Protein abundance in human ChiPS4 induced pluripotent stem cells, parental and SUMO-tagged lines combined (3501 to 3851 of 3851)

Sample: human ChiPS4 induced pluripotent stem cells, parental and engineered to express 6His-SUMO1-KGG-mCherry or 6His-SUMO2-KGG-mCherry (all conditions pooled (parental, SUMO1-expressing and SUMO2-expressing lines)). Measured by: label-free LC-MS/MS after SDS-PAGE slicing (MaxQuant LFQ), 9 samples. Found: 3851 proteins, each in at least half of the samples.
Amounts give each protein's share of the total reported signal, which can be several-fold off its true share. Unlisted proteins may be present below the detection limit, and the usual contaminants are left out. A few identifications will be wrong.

Rank	Gene	Description	Share (ppm)	Detected in
3501	ERMP1	Endoplasmic reticulum metallopeptidase 1	6.5	7/9
3502	SZRD1	SUZ RNA-binding domain-containing	6.5	5/9
3503	DESI2	Deubiquitinase DESI2	6.5	5/9
3504	GDAP1	Ganglioside-induced differentiation-associated protein 1	6.5	6/9
3505	ALAD	Delta-aminolevulinic acid dehydratase	6.5	7/9
3506	CREB1	Cyclic AMP-responsive element-binding protein 1	6.4	8/9
3507	CEP131	Centrosomal protein of 131 kDa	6.4	9/9
3508	EPHB4	Ephrin type-B receptor 4	6.4	8/9
3509	METTL2B	tRNA N(3)-cytidine methyltransferase METTL2B	6.4	7/9
3510	CAMSAP3	Calmodulin-regulated spectrin-associated protein 3	6.4	8/9
3511	MYD88	Myeloid differentiation primary response protein MyD88	6.4	6/9
3512	CDC16	Cell division cycle protein 16 homolog	6.3	8/9
3513	TLK1	Serine/threonine-protein kinase tousled-like 1	6.3	9/9
3514	DHRS4	Dehydrogenase/reductase SDR family member 4	6.3	8/9
3515	FSTL1	Follistatin-related protein 1	6.3	9/9
3516	ARMCX3	Armadillo repeat-containing X-linked protein 3	6.3	9/9
3517	POGLUT1	Protein O-glucosyltransferase 1	6.3	9/9
3518	NEK9	Serine/threonine-protein kinase Nek9	6.3	8/9
3519	THOC5	THO complex subunit 5	6.3	8/9
3520	RRP8	Ribosomal RNA-processing protein 8	6.2	7/9
3521	PPP1R18	Phostensin	6.2	9/9
3522	RPF1	Ribosome production factor 1	6.2	9/9
3523	KLF16	Krueppel-like factor 16	6.2	5/9
3524	MARK3	MAP/microtubule affinity-regulating kinase 3	6.2	7/9
3525	COA1	Cytochrome c oxidase assembly factor 1 homolog	6.2	6/9
3526	TFIP11	Tuftelin-interacting protein 11	6.2	7/9
3527	PLOD3	Multifunctional procollagen lysine hydroxylase and glycosyltransferase LH3	6.2	9/9
3528	SMAD4	Mothers against decapentaplegic homolog 4	6.2	7/9
3529	SEPTIN8	Septin-8	6.1	8/9
3530	MALSU1	Mitochondrial assembly of ribosomal large subunit protein 1	6.1	8/9
3531	FBXL18	F-box/LRR-repeat protein 18	6.1	7/9
3532	PLEKHO2	Pleckstrin homology domain-containing family O member 2	6.1	7/9
3533	DCAF16	DDB1- and CUL4-associated factor 16	6.1	8/9
3534	ITGB5	Integrin beta-5	6	5/9
3535	RCN3	Reticulocalbin-3	6	5/9
3536	LRATD2	Protein LRATD2	6	5/9
3537	GYS1	Glycogen [starch] synthase, muscle	6	6/9
3538	TRPT1	tRNA 2'-phosphotransferase 1	6	5/9
3539	PDIA5	Protein disulfide-isomerase A5	6	6/9
3540	ZMYM3	Zinc finger MYM-type protein 3	6	7/9
3541	TCEAL5/TCEAL3	Transcription elongation factor A protein-like 5	5.9	6/9
3542	BAZ2A	Bromodomain adjacent to zinc finger domain protein 2A	5.9	7/9
3543	NAPG	Gamma-soluble NSF attachment protein	5.9	6/9
3544	PARP14	Protein mono-ADP-ribosyltransferase PARP14	5.9	7/9
3545	POGLUT2	Protein O-glucosyltransferase 2	5.9	9/9
3546	FADS1	Acyl-CoA (8-3)-desaturase	5.9	8/9
3547	BRCC3	Lys-63-specific deubiquitinase BRCC36	5.9	8/9
3548	MAL2	Protein MAL2	5.8	5/9
3549	SPP1	Osteopontin	5.8	8/9
3550	ISY1	Pre-mRNA-splicing factor ISY1 homolog	5.8	8/9
3551	INF2	Inverted formin-2	5.7	8/9
3552	TNFRSF8	Tumor necrosis factor receptor superfamily member 8	5.7	9/9
3553	SAP30BP	SAP30-binding protein	5.7	6/9
3554	GNS	N-acetylglucosamine-6-sulfatase	5.7	9/9
3555	IAH1	Isoamyl acetate-hydrolyzing esterase 1 homolog	5.7	7/9
3556	MED11	Mediator of RNA polymerase II transcription subunit 11	5.7	5/9
3557	PREPL	Prolyl endopeptidase-like	5.7	6/9
3558	GLRX	Glutaredoxin-1	5.7	6/9
3559	CGGBP1	CGG triplet repeat-binding protein 1	5.7	8/9
3560	MAN1B1	Endoplasmic reticulum mannosyl-oligosaccharide 1,2-alpha-mannosidase	5.7	9/9
3561	SREK1	Splicing regulatory glutamine/lysine-rich protein 1	5.6	6/9
3562	UBE2Q1	Ubiquitin-conjugating enzyme E2 Q1	5.6	7/9
3563	SENP3	Sentrin-specific protease 3	5.6	9/9
3564	PCCB	Propionyl-CoA carboxylase beta chain, mitochondrial	5.6	9/9
3565	HP1BP3	Heterochromatin protein 1-binding protein 3	5.6	6/9
3566	MED1	Mediator of RNA polymerase II transcription subunit 1	5.6	9/9
3567	MED16	Mediator of RNA polymerase II transcription subunit 16	5.6	8/9
3568	VPS45	Vacuolar protein sorting-associated protein 45	5.6	6/9
3569	PAXBP1	PAX3- and PAX7-binding protein 1	5.5	8/9
3570	PNISR	Arginine/serine-rich protein PNISR	5.5	9/9
3571	RAB31	Ras-related protein Rab-31	5.5	5/9
3572	CCNB2	G2/mitotic-specific cyclin-B2	5.5	6/9
3573	ANKLE2	Ankyrin repeat and LEM domain-containing protein 2	5.5	6/9
3574	NCAPD3	Condensin-2 complex subunit D3	5.5	8/9
3575	C1orf52	UPF0690 protein C1orf52	5.5	9/9
3576	STC1	Stanniocalcin-1	5.5	8/9
3577	EXOC2	Exocyst complex component 2	5.5	7/9
3578	MED23	Mediator of RNA polymerase II transcription subunit 23	5.5	6/9
3579	NLGN4X/NLGN4Y	Neuroligin-4, X-linked	5.4	5/9
3580	PPOX	Protoporphyrinogen oxidase	5.4	5/9
3581	TMED1	Transmembrane emp24 domain-containing protein 1	5.4	7/9
3582	ZNF185	Zinc finger protein 185	5.4	8/9
3583	SGF29	SAGA-associated factor 29	5.4	6/9
3584	POLB	DNA polymerase beta	5.4	7/9
3585	GNAQ	Guanine nucleotide-binding protein G(q) subunit alpha	5.4	7/9
3586	CENPS	Centromere protein S	5.4	7/9
3587	GGA3	ADP-ribosylation factor-binding protein GGA3	5.3	7/9
3588	SNRNP27	U4/U6.U5 small nuclear ribonucleoprotein 27 kDa protein	5.3	6/9
3589	PIMREG	Protein PIMREG	5.3	5/9
3590	COMMD4	COMM domain-containing protein 4	5.3	6/9
3591	ATG16L1	Autophagy-related protein 16-1	5.3	7/9
3592	CORO2A	Coronin-2A	5.3	8/9
3593	CGAS	Cyclic GMP-AMP synthase	5.3	8/9
3594	CCDC9	Coiled-coil domain-containing protein 9	5.3	8/9
3595	SMYD5	Protein-lysine N-trimethyltransferase SMYD5	5.3	9/9
3596	YY2	Transcription factor YY2	5.3	5/9
3597	RAB23	Ras-related protein Rab-23	5.3	5/9
3598	CFDP1	Craniofacial development protein 1	5.2	5/9
3599	DERPC	Decreased expression in renal and prostate cancer protein	5.2	8/9
3600	OTUD4	OTU domain-containing protein 4	5.2	6/9
3601	AKAP17A	A-kinase anchor protein 17A	5.2	8/9
3602	SPTBN2	Spectrin beta chain, non-erythrocytic 2	5.2	9/9
3603	RB1	Retinoblastoma-associated protein	5.2	8/9
3604	REXO4	RNA exonuclease 4	5.2	9/9
3605	RARS2	Probable arginine--tRNA ligase, mitochondrial	5.2	9/9
3606	KEAP1	Kelch-like ECH-associated protein 1	5.2	7/9
3607	RTCA	RNA 3'-terminal phosphate cyclase	5.2	6/9
3608	SPEN	Msx2-interacting protein	5.1	6/9
3609	SNX9	Sorting nexin-9	5.1	7/9
3610	AARS2	Alanine--tRNA ligase, mitochondrial	5.1	8/9
3611	B4GALT4	Beta-1,4-galactosyltransferase 4	5.1	8/9
3612	LRRC41	Leucine-rich repeat-containing protein 41	5.1	8/9
3613	CAT	Catalase	5.1	5/9
3614	PISD	Phosphatidylserine decarboxylase proenzyme, mitochondrial	5.1	5/9
3615	ATP2C1	Calcium-transporting ATPase type 2C member 1	5.1	7/9
3616	ARL6IP6	ADP-ribosylation factor-like protein 6-interacting protein 6	5.1	8/9
3617	ARMCX1	Armadillo repeat-containing X-linked protein 1	5.1	8/9
3618	FSD1	Fibronectin type III and SPRY domain-containing protein 1	5.1	8/9
3619	ACAD8	Isobutyryl-CoA dehydrogenase, mitochondrial	5	6/9
3620	HECTD3	E3 ubiquitin-protein ligase HECTD3	5	7/9
3621	NAA30	N-alpha-acetyltransferase 30	5	8/9
3622	ISCU	Iron-sulfur cluster assembly enzyme ISCU	5	9/9
3623	TCF25	Ribosome quality control complex subunit TCF25	5	9/9
3624	RRAGD/RRAGC	Ras-related GTP-binding protein D	5	8/9
3625	MED15	Mediator of RNA polymerase II transcription subunit 15	4.9	6/9
3626	SMARCB1	SWI/SNF-related matrix-associated actin-dependent regulator of chromatin subfamily B member 1	4.9	5/9
3627	EEFSEC	Selenocysteine-specific elongation factor	4.9	8/9
3628	SIGMAR1	Sigma non-opioid intracellular receptor 1	4.9	5/9
3629	ARMC8	Armadillo repeat-containing protein 8	4.9	8/9
3630	WDR11	WD repeat-containing protein 11	4.9	8/9
3631	LRRC8A	Volume-regulated anion channel subunit LRRC8A	4.9	6/9
3632	POLA2	DNA polymerase alpha subunit B	4.9	5/9
3633	SACS	Sacsin	4.8	7/9
3634	TDP1	Tyrosyl-DNA phosphodiesterase 1	4.8	6/9
3635	DHTKD1	2-oxoadipate dehydrogenase complex component E1	4.8	8/9
3636	PKMYT1	Membrane-associated tyrosine- and threonine-specific cdc2-inhibitory kinase	4.8	8/9
3637	ABRAXAS2	BRISC complex subunit Abraxas 2	4.8	6/9
3638	TMEM126B	Complex I assembly factor TMEM126B, mitochondrial	4.8	5/9
3639	BET1L	BET1-like protein	4.7	7/9
3640	VIL1	Villin-1	4.7	8/9
3641	SAP130	Histone deacetylase complex subunit SAP130	4.7	7/9
3642	GOLIM4	Golgi integral membrane protein 4	4.7	8/9
3643	CETN3	Centrin-3	4.7	6/9
3644	HMCES	Abasic site processing protein HMCES	4.7	7/9
3645	MFN2	Mitofusin-2	4.7	6/9
3646	COG5	Conserved oligomeric Golgi complex subunit 5	4.7	6/9
3647	TBC1D13	TBC1 domain family member 13	4.7	5/9
3648	DPYSL4	Dihydropyrimidinase-related protein 4	4.7	9/9
3649	SDC4	Syndecan-4	4.7	8/9
3650	ESRP2	Epithelial splicing regulatory protein 2	4.6	7/9
3651	GTPBP10	GTP-binding protein 10	4.6	8/9
3652	CERS2	Ceramide synthase 2	4.6	6/9
3653	SSNA1	Microtubule nucleation factor SSNA1	4.6	5/9
3654	INTS12	Integrator complex subunit 12	4.6	7/9
3655	DDX55	ATP-dependent RNA helicase DDX55	4.6	7/9
3656	ZNF787	Zinc finger protein 787	4.6	9/9
3657	MED14	Mediator of RNA polymerase II transcription subunit 14	4.6	6/9
3658	CHMP6	Charged multivesicular body protein 6	4.6	6/9
3659	GALM	Galactose mutarotase	4.6	8/9
3660	ASCC2	Activating signal cointegrator 1 complex subunit 2	4.6	9/9
3661	BAG4	BAG family molecular chaperone regulator 4	4.6	6/9
3662	EXOC8	Exocyst complex component 8	4.5	7/9
3663	GTSE1	G2 and S phase-expressed protein 1	4.5	8/9
3664	ATXN3	Ataxin-3	4.5	8/9
3665	KIDINS220	Kinase D-interacting substrate of 220 kDa	4.5	6/9
3666	NAV1	Neuron navigator 1	4.5	8/9
3667	ZNF511	Zinc finger protein 511	4.5	6/9
3668	MFN1	Mitofusin-1	4.5	7/9
3669	WDR62	WD repeat-containing protein 62	4.4	6/9
3670	NCOA5	Nuclear receptor coactivator 5	4.4	6/9
3671	XPO6	Exportin-6	4.4	7/9
3672	NCAPG2	Condensin-2 complex subunit G2	4.3	5/9
3673	MAN2B1	Lysosomal alpha-mannosidase	4.3	5/9
3674	PFKFB2	6-phosphofructo-2-kinase/fructose-2,6-bisphosphatase 2	4.3	7/9
3675	JADE1	Protein Jade-1	4.3	7/9
3676	NIBAN1	Protein Niban 1	4.3	6/9
3677	ELP5	Elongator complex protein 5	4.3	8/9
3678	PSRC1	Proline/serine-rich coiled-coil protein 1	4.3	6/9
3679	KLC4	Kinesin light chain 4	4.2	8/9
3680	RFT1	Man(5)GlcNAc(2)-PP-dolichol translocation protein RFT1	4.2	8/9
3681	CAMKV	CaM kinase-like vesicle-associated protein	4.2	8/9
3682	SLC39A10	Zinc transporter ZIP10	4.2	8/9
3683	ECE1	Endothelin-converting enzyme 1	4.2	6/9
3684	EPHA1	Ephrin type-A receptor 1	4.2	5/9
3685	ALDH6A1	Methylmalonate-semialdehyde/malonate-semialdehyde dehydrogenase [acylating], mitochondrial	4.1	5/9
3686	ALKBH5	RNA demethylase ALKBH5	4.1	9/9
3687	PI4K2A	Phosphatidylinositol 4-kinase type 2-alpha	4.1	7/9
3688	GPR89B/GPR89A	Golgi pH regulator B	4.1	6/9
3689	PHC1	Polyhomeotic-like protein 1	4.1	5/9
3690	HEATR3	HEAT repeat-containing protein 3	4.1	6/9
3691	SVIL	Supervillin	4.1	8/9
3692	WDR55	WD repeat-containing protein 55	4.1	8/9
3693	EXOC1	Exocyst complex component 1	4.1	6/9
3694	KIAA2013	Uncharacterized protein KIAA2013	4.1	7/9
3695	GPATCH8	G patch domain-containing protein 8	4.1	8/9
3696	FIBP	Acidic fibroblast growth factor intracellular-binding protein	4.1	5/9
3697	TRRAP	Transformation/transcription domain-associated protein	4	7/9
3698	SORBS3	Vinexin	4	5/9
3699	DDX31	ATP-dependent DNA helicase DDX31	4	7/9
3700	ZNHIT2	Zinc finger HIT domain-containing protein 2	4	6/9
3701	EP400	E1A-binding protein p400	4	7/9
3702	KIAA1217	Sickle tail protein homolog	4	7/9
3703	RAB20	Ras-related protein Rab-20	3.9	6/9
3704	MMUT	Methylmalonyl-CoA mutase, mitochondrial	3.9	6/9
3705	TRIM56	E3 ubiquitin-protein ligase TRIM56	3.9	7/9
3706	MIPEP	Mitochondrial intermediate peptidase	3.9	5/9
3707	SLC4A2	Anion exchange protein 2	3.9	5/9
3708	KBTBD8	Kelch repeat and BTB domain-containing protein 8	3.8	5/9
3709	HAUS7	HAUS augmin-like complex subunit 7	3.8	7/9
3710	NCK1	SH2/SH3 adapter protein NCK1	3.7	7/9
3711	ATPAF1	ATP synthase mitochondrial F1 complex assembly factor 1	3.7	5/9
3712	FDX1	Adrenodoxin, mitochondrial	3.7	5/9
3713	MCL1	Induced myeloid leukemia cell differentiation protein Mcl-1	3.7	5/9
3714	RTF2	Replication termination factor 2	3.7	5/9
3715	SLC30A7	Zinc transporter 7	3.7	5/9
3716	PPM1F	Protein phosphatase 1F	3.7	8/9
3717	SEL1L	Protein sel-1 homolog 1	3.7	5/9
3718	PRKD2	Serine/threonine-protein kinase D2	3.7	5/9
3719	STAT5B/STAT5A	Signal transducer and activator of transcription 5B	3.7	6/9
3720	ANKHD1	Ankyrin repeat and KH domain-containing protein 1	3.6	5/9
3721	DUS2	tRNA-dihydrouridine(20) synthase [NAD(P)+]-like	3.6	5/9
3722	TAF7	Transcription initiation factor TFIID subunit 7	3.6	6/9
3723	ME1	NADP-dependent malic enzyme	3.6	6/9
3724	MRM3	rRNA methyltransferase 3, mitochondrial	3.6	7/9
3725	CDK13	Cyclin-dependent kinase 13	3.6	6/9
3726	GPHN	Gephyrin	3.6	7/9
3727	CNEP1R1	Nuclear envelope phosphatase-regulatory subunit 1	3.6	7/9
3728	SAAL1	Protein SAAL1	3.6	5/9
3729	DYM	Dymeclin	3.6	6/9
3730	INTS7	Integrator complex subunit 7	3.6	6/9
3731	RABGAP1	Rab GTPase-activating protein 1	3.6	7/9
3732	COG4	Conserved oligomeric Golgi complex subunit 4	3.6	6/9
3733	GSK3A	Glycogen synthase kinase-3 alpha	3.6	5/9
3734	FAM32A	Protein FAM32A	3.5	5/9
3735	PKP4	Plakophilin-4	3.5	7/9
3736	BAG5	BAG family molecular chaperone regulator 5	3.5	5/9
3737	SGTB	Small glutamine-rich tetratricopeptide repeat-containing protein beta	3.5	6/9
3738	PRPF40B	Pre-mRNA-processing factor 40 homolog B	3.5	9/9
3739	TTF2	Transcription termination factor 2	3.5	5/9
3740	EDNRB	Endothelin receptor type B	3.5	9/9
3741	KIAA1143	Uncharacterized protein KIAA1143	3.5	5/9
3742	TOP3A	DNA topoisomerase 3-alpha	3.5	6/9
3743	BLOC1S1	Biogenesis of lysosome-related organelles complex 1 subunit 1	3.4	5/9
3744	ITGA3	Integrin alpha-3	3.4	5/9
3745	BAG3	BAG family molecular chaperone regulator 3	3.4	5/9
3746	CYFIP2	Cytoplasmic FMR1-interacting protein 2	3.4	6/9
3747	PHLDB1	Pleckstrin homology-like domain family B member 1	3.4	5/9
3748	PPP3R1	Calcineurin subunit B type 1	3.4	5/9
3749	MID1	E3 ubiquitin-protein ligase Midline-1	3.3	6/9
3750	TCEAL4/TCEAL2	Transcription elongation factor A protein-like 4	3.3	5/9
3751	CERS6	Ceramide synthase 6	3.3	7/9
3752	RAD23A	UV excision repair protein RAD23 homolog A	3.3	6/9
3753	TMX3	Protein disulfide-isomerase TMX3	3.3	6/9
3754	TAOK1	Serine/threonine-protein kinase TAO1	3.3	7/9
3755	ZNF598	E3 ubiquitin-protein ligase ZNF598	3.3	6/9
3756	FAM169A	Soluble lamin-associated protein of 75 kDa	3.3	6/9
3757	E9PPU0		3.2	6/9
3758	CEND1	Cell cycle exit and neuronal differentiation protein 1	3.2	6/9
3759	PDK3	[Pyruvate dehydrogenase (acetyl-transferring)] kinase isozyme 3, mitochondrial	3.2	5/9
3760	VMP1	Vacuole membrane protein 1	3.2	7/9
3761	PCYT2	Ethanolamine-phosphate cytidylyltransferase	3.2	7/9
3762	VPS26C	Vacuolar protein sorting-associated protein 26C	3.2	5/9
3763	IGSF8	Immunoglobulin superfamily member 8	3.1	5/9
3764	PNPLA4	Patatin-like phospholipase domain-containing protein 4	3.1	5/9
3765	SDC2	Syndecan-2	3.1	5/9
3766	PJA2	E3 ubiquitin-protein ligase Praja-2	3.1	6/9
3767	NDUFAF7	Protein arginine methyltransferase NDUFAF7, mitochondrial	3.1	5/9
3768	MGRN1	E3 ubiquitin-protein ligase MGRN1	3.1	9/9
3769	S100A4	Protein S100-A4	3.1	6/9
3770	RABL6	Rab-like protein 6	3	6/9
3771	USP24	Ubiquitin carboxyl-terminal hydrolase 24	3	6/9
3772	NAPRT	Nicotinate phosphoribosyltransferase	3	5/9
3773	PRPF38B	Pre-mRNA-splicing factor 38B	3	5/9
3774	LCK	Tyrosine-protein kinase Lck	3	6/9
3775	SFXN4	Sideroflexin-4	2.9	6/9
3776	MAGED4	Melanoma-associated antigen D4	2.9	5/9
3777	HEATR5A	HEAT repeat-containing protein 5A	2.9	5/9
3778	FBXL12	F-box/LRR-repeat protein 12	2.9	5/9
3779	PSMB8	Proteasome subunit beta type-8	2.9	5/9
3780	GSE1	Genetic suppressor element 1	2.9	5/9
3781	NDC80	Kinetochore protein NDC80 homolog	2.9	5/9
3782	ATM	Serine-protein kinase ATM	2.9	6/9
3783	ZNF687	Zinc finger protein 687	2.9	5/9
3784	CRLF3	Cytokine receptor-like factor 3	2.8	6/9
3785	VWA5A	von Willebrand factor A domain-containing protein 5A	2.8	5/9
3786	C1D	Nuclear nucleic acid-binding protein C1D	2.8	5/9
3787	NEDD1	Protein NEDD1	2.8	6/9
3788	FOCAD	Focadhesin	2.8	5/9
3789	ZSCAN10	Zinc finger and SCAN domain-containing protein 10	2.7	5/9
3790	CSNK1D	Casein kinase I isoform delta	2.7	5/9
3791	ARHGAP35	Rho GTPase-activating protein 35	2.7	5/9
3792	F5H7N3		2.7	6/9
3793	MEX3C	RNA-binding E3 ubiquitin-protein ligase MEX3C	2.6	5/9
3794	PDXP	Chronophin	2.6	5/9
3795	JAGN1	Protein jagunal homolog 1	2.6	9/9
3796	SLC7A8	Large neutral amino acids transporter small subunit 2	2.6	6/9
3797	TRO	Trophinin	2.5	6/9
3798	MAPK8	Mitogen-activated protein kinase 8	2.5	6/9
3799	CLCC1	Chloride channel CLIC-like protein 1	2.5	5/9
3800	SPDL1	Protein Spindly	2.4	5/9
3801	FKBP15	FK506-binding protein 15	2.4	6/9
3802	PCCA	Propionyl-CoA carboxylase alpha chain, mitochondrial	2.4	5/9
3803	TERF2IP	Telomeric repeat-binding factor 2-interacting protein 1	2.4	6/9
3804	VPS18	Vacuolar protein sorting-associated protein 18 homolog	2.4	5/9
3805	ALDH1A2	Retinal dehydrogenase 2	2.4	5/9
3806	WIPF2	WAS/WASL-interacting protein family member 2	2.4	5/9
3807	MAP4K3	Mitogen-activated protein kinase kinase kinase kinase 3	2.4	5/9
3808	FZD7	Frizzled-7	2.4	6/9
3809	ATG5	Autophagy protein 5	2.3	5/9
3810	EXOC7	Exocyst complex component 7	2.3	5/9
3811	ACOT1/ACOT2	Acyl-coenzyme A thioesterase 1	2.3	6/9
3812	SETDB1	Histone-lysine N-methyltransferase SETDB1	2.3	6/9
3813	TONSL	Tonsoku-like protein	2.3	5/9
3814	QSOX2	Sulfhydryl oxidase 2	2.3	5/9
3815	DNAJC16	DnaJ homolog subfamily C member 16	2.2	6/9
3816	AS3MT	Arsenite methyltransferase	2.2	5/9
3817	WNK3	Serine/threonine-protein kinase WNK3	2.2	5/9
3818	KMT2D	Histone-lysine N-methyltransferase 2D	2.2	6/9
3819	PCLAF	PCNA-associated factor	2.2	5/9
3820	SMG6	Telomerase-binding protein EST1A	2.2	6/9
3821	CLIP2	CAP-Gly domain-containing linker protein 2	2.1	5/9
3822	CLPB	Mitochondrial disaggregase	2.1	5/9
3823	NUF2	Kinetochore protein Nuf2	2.1	5/9
3824	CNOT10	CCR4-NOT transcription complex subunit 10	2.1	5/9
3825	TSPYL5	Testis-specific Y-encoded-like protein 5	2	5/9
3826	SAMD1	Sterile alpha motif domain-containing protein 1	2	5/9
3827	RUFY1	RUN and FYVE domain-containing protein 1	2	5/9
3828	EED	Polycomb protein EED	2	6/9
3829	CRLF1	Cytokine receptor-like factor 1	2	5/9
3830	MED17	Mediator of RNA polymerase II transcription subunit 17	2	5/9
3831	GOLGA5	Golgin subfamily A member 5	2	5/9
3832	AFAP1	Actin filament-associated protein 1	1.9	5/9
3833	VPS16	Vacuolar protein sorting-associated protein 16 homolog	1.9	5/9
3834	EHD2	EH domain-containing protein 2	1.9	6/9
3835	NNT	NAD(P) transhydrogenase, mitochondrial	1.9	5/9
3836	MEX3A	RNA-binding protein MEX3A	1.9	5/9
3837	TRAPPC12	Trafficking protein particle complex subunit 12	1.9	5/9
3838	ECI2	Enoyl-CoA delta isomerase 2	1.9	6/9
3839	GRK2	Beta-adrenergic receptor kinase 1	1.8	5/9
3840	COL6A2	Collagen alpha-2(VI) chain	1.8	5/9
3841	SCAF1	Splicing factor, arginine/serine-rich 19	1.8	5/9
3842	ANKS1A	Ankyrin repeat and SAM domain-containing protein 1A	1.8	5/9
3843	CWF19L2	CWF19-like protein 2	1.8	6/9
3844	IRF2BP2	Interferon regulatory factor 2-binding protein 2	1.8	5/9
3845	NSMCE4A	Non-structural maintenance of chromosomes element 4 homolog A	1.7	5/9
3846	SLC7A11	Cystine/glutamate transporter	1.7	5/9
3847	INTS13	Integrator complex subunit 13	1.7	5/9
3848	CHST14	Carbohydrate sulfotransferase 14	1.6	6/9
3849	CYBC1	Cytochrome b-245 chaperone 1	1.5	6/9
3850	SOX3	Transcription factor SOX-3	1.5	5/9
3851	SFSWAP	Splicing factor, suppressor of white-apricot homolog	1.4	5/9